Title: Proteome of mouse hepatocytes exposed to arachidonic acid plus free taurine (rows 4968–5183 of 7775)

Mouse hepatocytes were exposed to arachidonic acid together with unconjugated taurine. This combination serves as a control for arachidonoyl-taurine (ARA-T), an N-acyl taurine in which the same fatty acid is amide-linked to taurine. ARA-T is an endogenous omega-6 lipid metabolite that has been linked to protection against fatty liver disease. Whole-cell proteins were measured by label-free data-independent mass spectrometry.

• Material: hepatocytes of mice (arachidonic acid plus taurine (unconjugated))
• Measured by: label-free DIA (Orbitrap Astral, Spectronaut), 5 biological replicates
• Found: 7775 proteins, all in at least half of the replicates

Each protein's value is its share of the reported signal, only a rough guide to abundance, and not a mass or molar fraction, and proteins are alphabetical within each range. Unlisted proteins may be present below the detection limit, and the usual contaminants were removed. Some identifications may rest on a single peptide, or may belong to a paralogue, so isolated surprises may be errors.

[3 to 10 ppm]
• Abhd17b (Alpha/beta hydrolase domain-containing protein 17B) [Q7M759]
• Abtb2 (Ankyrin repeat and BTB/POZ domain-containing protein 2) [Q7TQI7]
• Actr8 (Actin-related protein 8) [Q8R2S9]
• Acvr2a (Activin receptor type-2A) [P27038]
• Alkbh3 (Alpha-ketoglutarate-dependent dioxygenase alkB homolog 3) [Q8K1E6]
• Anapc7 (Anaphase-promoting complex subunit 7) [Q9WVM3]
• Angptl6 (Angiopoietin-related protein 6) [Q8R0Z6]
• Antxr2 (Anthrax toxin receptor 2) [Q6DFX2]
• Aox1 (Aldehyde oxidase 1) [O54754]
• Arg2 (Arginase-2, mitochondrial) [O08691]
• Arhgap12 (Rho GTPase-activating protein 12) [Q8C0D4]
• Arhgap42 (Rho GTPase-activating protein 42) [B2RQE8]
• Arhgef11 (Rho guanine nucleotide exchange factor (GEF) 11) [Q68FM7]
• Arih1 (E3 ubiquitin-protein ligase ARIH1) [Q9Z1K5]
• Arl6ip1 (ADP-ribosylation factor-like protein 6-interacting protein 1) [Q9JKW0]
• Asah2 (Neutral ceramidase) [Q9JHE3]
• Atg2a (Autophagy-related protein 2 homolog A) [Q6P4T0]
• Atg4b (Cysteine protease ATG4B) [Q8BGE6]
• Atxn10 (Ataxin-10) [P28658]
• Bacc1 (BPTF-associated chromatin complex component 1) [Q9DCT6]
• Bcar3 (Breast cancer anti-estrogen resistance protein 3 homolog) [Q9QZK2]
• Bend3 (BEN domain-containing protein 3) [Q6PAL0]
• Birc6 (Dual E2 ubiquitin-conjugating enzyme/E3 ubiquitin-protein ligase BIRC6) [O88738]
• Bod1l (Biorientation of chromosomes in cell division protein 1-like 1) [E9Q6J5]
• Brk1 (Protein BRICK1) [Q91VR8]
• Caap1 (Caspase activity and apoptosis inhibitor 1) [Q8VDY9]
• Capn5 (Calpain-5) [O08688]
• Ccdc28a (Coiled-coil domain containing 28A) [Q8CEI3]
• Ccdc6 (Coiled-coil domain-containing protein 6) [D3YZP9]
• Cd163 (Scavenger receptor cysteine-rich type 1 protein M130) [Q2VLH6]
• Cdc123 (Translation initiation factor eIF2 assembly protein) [Q8CII2]
• Cdk5rap1 (Mitochondrial tRNA methylthiotransferase CDK5RAP1) [Q8BTW8]
• Ceacam2 (Cell adhesion molecule CEACAM2) [Q925P2]
• Cggbp1 (CGG triplet repeat-binding protein 1) [Q8BHG9]
• Chmp1b2 (Charged multivesicular body protein 1B2) [Q9CQD4]
• Clec4f (C-type lectin domain family 4 member F) [P70194]
• Cmtr1 (Cap-specific mRNA (nucleoside-2'-O-)-methyltransferase 1) [Q9DBC3]
• Cobl (Protein cordon-bleu) [Q5NBX1]
• Col12a1 (Collagen alpha-1(XII) chain) [Q60847]
• Colec12 (Collectin-12) [Q8K4Q8]
• Commd6 (COMM domain-containing protein 6) [Q3V4B5]
• Coq2 (4-hydroxybenzoate polyprenyltransferase, mitochondrial) [Q66JT7]
• Cox10 (Protoheme IX farnesyltransferase, mitochondrial) [Q8CFY5]
• Cox18 (Cytochrome c oxidase assembly protein COX18, mitochondrial) [Q8VC74]
• Crip1 (Cysteine-rich protein 1) [P63254]
• Ctdspl2 (CTD small phosphatase-like protein 2) [Q8BG15]
• Cux1 (Homeobox protein cut-like 1) [P53564]
• Cyb561d2 (Transmembrane reductase CYB561D2) [Q9WUE3]
• Dbr1 (Lariat debranching enzyme) [Q923B1]
• Ddx31 (ATP-dependent DNA helicase DDX31) [Q6NZQ2]
• Dennd2b (DENN domain-containing protein 2B) [Q924W7]
• Dhx36 (ATP-dependent DNA/RNA helicase DHX36) [Q8VHK9]
• Dhx38 (RNA helicase) [Q80X98]
• Diaph2 (Protein diaphanous homolog 2) [O70566]
• Dnajc15 (DnaJ homolog subfamily C member 15) [Q78YY6]
• Dnajc2 (DnaJ homolog subfamily C member 2) [P54103]
• Dock4 (Dedicator of cytokinesis protein 4) [P59764]
• Dpp8 (Dipeptidyl peptidase 8) [Q80YA7]
• Dpp9 (Dipeptidyl peptidase 9) [Q8BVG4]
• Eipr1 (EARP and GARP complex-interacting protein 1) [Q8K0G5]
• Elovl6 (Very long chain fatty acid elongase 6) [Q920L5]
• Eng (Endoglin) [Q63961]
• Epb42/F13a1 (Protein 4.2) [P49222]
• Etv6 (Transcription factor ETV6) [P97360]
• Fam241b (Protein FAM241B) [Q9D882]
• Fbxo3 (F-box only protein 3) [Q9DC63]
• Fbxo38 (F-box only protein 38) [Q8BMI0]
• Get1 (Guided entry of tail-anchored proteins factor 1) [Q8K0D7]
• Glb1l (Beta-galactosidase-1-like protein) [Q8VC60]
• Glce (D-glucuronyl C5-epimerase) [Q9EPS3]
• Gm5431 (Predicted gene 5431) [Q5NCB3]
• Gnl3l (Guanine nucleotide-binding protein-like 3-like protein) [Q6PGG6]
• Golt1a (Vesicle transport protein GOT1A) [Q9DCQ3]
• Grb14 (Growth factor receptor-bound protein 14) [Q9JLM9]
• Grtp1 (Growth hormone-regulated TBC protein 1) [Q9D3N8]
• Gstm5 (Glutathione S-transferase Mu 5) [P48774]
• Hcls1 (Hematopoietic lineage cell-specific protein) [P49710]
• Hip1 (Huntingtin-interacting protein 1) [Q8VD75]
• Hk2 (Hexokinase-2) [O08528]
• Hlcs (Biotin--protein ligase) [Q920N2]
• Homer2 (Homer protein homolog 2) [Q9QWW1]
• Hps6 (BLOC-2 complex member HPS6) [Q8BLY7]
• Hspa12b (Heat shock 70 kDa protein 12B) [Q9CZJ2]
• Hyal2 (Hyaluronidase-2) [O35632]
• Ikbkb (Inhibitor of nuclear factor kappa-B kinase subunit beta) [O88351]
• Il17ra (Interleukin-17 receptor A) [Q60943]
• Impact (Protein IMPACT) [O55091]
• Iqsec1 (IQ motif and SEC7 domain-containing protein 1) [Q8R0S2]
• Itgb3 (Integrin beta-3) [O54890]
• Jun (Transcription factor Jun) [P05627]
• Kif2a (Kinesin-like protein KIF2A) [P28740]
• Lyrm1 (LYR motif-containing protein 1) [Q9CQB7]
• Mafk (Transcription factor MafK) [Q61827]
• Map3k20 (Mitogen-activated protein kinase kinase kinase 20) [Q9ESL4]
• Mapk8 (Mitogen-activated protein kinase 8) [Q91Y86]
• Mbnl2 (Muscleblind-like protein 2) [Q8C181]
• Med1 (Mediator of RNA polymerase II transcription subunit 1) [Q925J9]
• Mettl16 (RNA N(6)-adenosine-methyltransferase METTL16) [Q9CQG2]
• Mlx (Max-like protein X) [O08609]
• Mphosph8 (M-phase phosphoprotein 8) [Q3TYA6]
• Mroh1 (Maestro heat-like repeat-containing protein family member 1) [E0CZ22]
• Myo5b (Unconventional myosin-Vb) [P21271]
• Nacc2 (Nucleus accumbens-associated protein 2) [Q9DCM7]
• Nadsyn1 (Glutamine-dependent NAD(+) synthetase) [Q711T7]
• Nagpa (N-acetylglucosamine-1-phosphodiester alpha-N-acetylglucosaminidase) [Q8BJ48]
• Necap2 (Adaptin ear-binding coat-associated protein 2) [Q9D1J1]
• Nmrk1 (Nicotinamide riboside kinase 1) [Q91W63]
• Nr2c1 (Nuclear receptor subfamily 2 group C member 1) [Q505F1]
• Nrn1 (Neuritin) [Q8CFV4]
• Nucb2 (Nucleobindin-2) [P81117]
• Osbpl11 (Oxysterol-binding protein-related protein 11) [Q8CI95]
• Otulin (Ubiquitin thioesterase otulin) [Q3UCV8]
• Oxct1 (Succinyl-CoA:3-ketoacid coenzyme A transferase 1, mitochondrial) [Q9D0K2]
• Pacs2 (Phosphofurin acidic cluster sorting protein 2) [Q3V3Q7]
• Pank1 (Pantothenate kinase 1) [Q8K4K6]
• Pcnt (Pericentrin) [P48725]
• Pdcd5 (Programmed cell death protein 5) [P56812]
• Pde8a (High affinity cAMP-specific and IBMX-insensitive 3',5'-cyclic phosphodiesterase 8A) [O88502]
• Pea15 (Astrocytic phosphoprotein PEA-15) [Q62048]
• Pfdn1 (Prefoldin subunit 1) [Q9CWM4]
• Pias4 (E3 SUMO-protein ligase PIAS4) [Q9JM05]
• Pigb (GPI alpha-1,2-mannosyltransferase 3) [Q9JJQ0]
• Pin4 (Peptidyl-prolyl cis-trans isomerase NIMA-interacting 4) [Q9CWW6]
• Pir (Pirin) [Q9D711]
• Pitpnc1 (Cytoplasmic phosphatidylinositol transfer protein 1) [Q8K4R4]
• Plekhf2 (Pleckstrin homology domain-containing family F member 2) [Q91WB4]
• Pltp (Phospholipid transfer protein) [P55065]
• Pogz (Pogo transposable element with ZNF domain) [Q8BZH4]
• Polr1g (DNA-directed RNA polymerase I subunit RPA34) [Q76KJ5]
• Pop1 (Processing of 1, ribonuclease P/MRP family, (S. cerevisiae)) [Q8K205]
• Ppil2 (RING-type E3 ubiquitin-protein ligase PPIL2) [Q9D787]
• Ppp1r9b (Neurabin-2) [Q6R891]
• Pptc7 (Protein phosphatase PTC7 homolog) [Q6NVE9]
• Prcc (Papillary Renal Cell carcinoma (Translocation-associated)) [Q9EQC8]
• Prg4 (Proteoglycan 4) [Q9JM99]
• Prkcd (Protein kinase C delta type) [P28867]
• Prpf39 (Pre-mRNA-processing factor 39) [Q8K2Z2]
• Ptdss2 (Phosphatidylserine synthase 2) [Q9Z1X2]
• Pxdc1 (PX domain-containing protein 1) [Q8JZU6]
• Pyurf (Protein preY, mitochondrial) [Q9D1C3]
• Q0VG49 (Uncharacterized protein C15orf61 homolog)
• Qtrt2 (Queuine tRNA-ribosyltransferase accessory subunit 2) [B8ZXI1]
• Rab29 (Ras-related protein Rab-7L1) [Q91YQ1]
• Rabgap1l (Rab GTPase-activating protein 1-like) [A6H6A9]
• Rabggtb (Geranylgeranyl transferase type-2 subunit beta) [P53612]
• Rce1 (CAAX prenyl protease 2) [P57791]
• Rell1 (RELT-like protein 1) [Q8K2J7]
• Rfc2 (Replication factor C subunit 2) [Q9WUK4]
• Rfc4 (Replication factor C subunit 4) [Q99J62]
• Rfx1 (MHC class II regulatory factor RFX1) [P48377]
• Rgl3 (Ral guanine nucleotide dissociation stimulator-like 3) [Q3UYI5]
• Rin3 (Ras and Rab interactor 3) [P59729]
• Rnf170 (E3 ubiquitin-protein ligase RNF170) [Q8CBG9]
• Rock2 (Rho-associated protein kinase 2) [P70336]
• Rpp25l (Ribonuclease P protein subunit p25-like protein) [Q99JH1]
• Rprd2 (Regulation of nuclear pre-mRNA domain-containing protein 2) [Q6NXI6]
• Rps4l (40S ribosomal protein S4) [Q3V1Z5]
• Rtf1 (RNA polymerase-associated protein RTF1 homolog) [A2AQ19]
• Setd2 (Histone-lysine N-methyltransferase SETD2) [E9Q5F9]
• Sft2d3 (Vesicle transport protein SFT2C) [Q9CSV6]
• Sgms2 (Phosphatidylcholine:ceramide cholinephosphotransferase 2) [Q9D4B1]
• Sh3bgrl2 (SH3 domain-binding glutamic acid-rich-like protein 2) [Q8BG73]
• Sh3glb1 (Endophilin-B1) [Q9JK48]
• Slc22a7 (Solute carrier family 22 member 7) [Q91WU2]
• Slc25a24 (Mitochondrial adenyl nucleotide antiporter SLC25A24) [Q8BMD8]
• Slc25a33 (Solute carrier family 25 member 33) [Q3TZX3]
• Slc35a2 (UDP-galactose translocator) [Q9R0M8]
• Slc35b4 (Nucleotide sugar transporter SLC35B4) [Q8CIA5]
• Smad1 (Mothers against decapentaplegic homolog 1) [P70340]
• Smap1 (Stromal membrane-associated protein 1) [Q91VZ6]
• Smarcc1 (SWI/SNF complex subunit SMARCC1) [P97496]
• Smim10l1 (Small integral membrane protein 10 like 1) [E9Q3K4]
• Smoc1 (SPARC-related modular calcium-binding protein 1) [Q8BLY1]
• Snx15 (Sorting nexin-15) [Q91WE1]
• Sp1 (Transcription factor Sp1) [O89090]
• Srpk1 (SRSF protein kinase 1) [O70551]
• Stard3 (StAR-related lipid transfer protein 3) [Q61542]
• Stard7 (StAR-related lipid transfer protein 7, mitochondrial) [Q8R1R3]
• Stat5b (Signal transducer and activator of transcription 5B) [P42232]
• Strbp (Spermatid perinuclear RNA-binding protein) [Q91WM1]
• Syf2 (Pre-mRNA-splicing factor SYF2) [Q9D198]
• Tax1bp1 (Tax1-binding protein 1 homolog) [Q3UKC1]
• Tbc1d20 (TBC1 domain family member 20) [Q9D9I4]
• Tbc1d5 (TBC1 domain family member 5) [Q80XQ2]
• Tdrd7 (Tudor domain-containing protein 7) [Q8K1H1]
• Thtpa (Thiamine-triphosphatase) [Q8JZL3]
• Tlr3 (Toll-like receptor 3) [Q99MB1]
• Tmem141 (Transmembrane protein 141) [A2AJB2]
• Tmem181a (Transmembrane protein 181A) [A0A338P7C9]
• Tmem238 (Transmembrane protein 238) [A9JSM3]
• Tmem9b (Transmembrane protein 9B) [Q9JJR8]
• Tmsb10 (Thymosin beta-10) [Q6ZWY8]
• Tom1l1 (TOM1-like protein 1) [Q923U0]
• Tpm2 (Tropomyosin beta chain) [P58774]
• Trmt1l (tRNA (guanine(27)-N(2))-dimethyltransferase) [A2RSY6]
• Trmt5 (tRNA (guanine(37)-N(1))-methyltransferase) [Q9D0C4]
• Tssc4 (U5 small nuclear ribonucleoprotein TSSC4) [Q9JHE7]
• Tvp23b (Golgi apparatus membrane protein TVP23 homolog B) [Q9D8T4]
• Ube4b (Ubiquitin conjugation factor E4 B) [Q9ES00]
• Ubr5 (E3 ubiquitin-protein ligase UBR5) [Q80TP3]
• Uevld (Ubiquitin-conjugating enzyme E2 variant 3) [Q3U1V6]
• Unc93b1 (Protein unc-93 homolog B1) [Q8VCW4]
• Usp40 (Ubiquitin carboxyl-terminal hydrolase 40) [Q8BWR4]
• Utp23 (rRNA-processing protein UTP23 homolog) [Q9CX11]
• Vasp (Vasodilator-stimulated phosphoprotein) [P70460]
• Vps53 (Vacuolar protein sorting-associated protein 53 homolog) [Q8CCB4]
• Vrk2 (Serine/threonine-protein kinase VRK2) [Q8BN21]
• Wdr83os (PAT complex subunit Asterix) [Q6ZWX0]
• Wiz (Protein Wiz) [O88286]
• Zbtb21 (Zinc finger and BTB domain containing 21) [G3X9A3]
• Zc3h4 (Zinc finger CCCH domain-containing protein 4) [Q6ZPZ3]
• Zdhhc17 (Palmitoyltransferase ZDHHC17) [Q80TN5]
• Znf219 (Zinc finger protein 219) [Q6IQX8]
• Znf512 (Zinc finger protein 512) [Q69Z99]
• Znf654 (Zinc finger protein 654) [Q9DAU9]
• Znrd2 (Protein ZNRD2) [P56873]